## RRM1, Ribonucleoside-diphosphate reductase, Gallus gallus [A0A8V0XCX5]

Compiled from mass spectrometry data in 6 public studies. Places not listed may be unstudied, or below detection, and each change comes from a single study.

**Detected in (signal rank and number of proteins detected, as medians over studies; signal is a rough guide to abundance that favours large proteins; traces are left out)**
bursa of Fabricius (Gallus gallus with Reticuloendotheliosis virus) — no. 520 of 5600 (1 study)
DT40 cells — no. 510 of 5100 (2 studies, 400 to 610)
midbrain — no. 600 of 5800 (1 study)
liver — no. 1500 of 5300 (1 study)
brain — no. 1900 of 6300 (1 study)

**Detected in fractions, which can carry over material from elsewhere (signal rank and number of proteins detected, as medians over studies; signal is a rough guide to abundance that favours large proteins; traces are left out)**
DT40 cells, chromatin — no. 1000 of 4200 (1 study)